Solanum lycopersicum A0A3Q7HZQ4, V-type proton ATPase subunit H

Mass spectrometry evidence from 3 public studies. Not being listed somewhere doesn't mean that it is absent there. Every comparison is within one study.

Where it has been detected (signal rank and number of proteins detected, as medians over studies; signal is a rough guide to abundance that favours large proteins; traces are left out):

- stamen	#530 of 2100 (1 study)
- leaf	#960 of 2100 (1 study)

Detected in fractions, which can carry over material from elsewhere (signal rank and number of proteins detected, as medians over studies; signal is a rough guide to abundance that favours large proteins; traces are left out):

- phloem exudate	#420 of 1900 (1 study)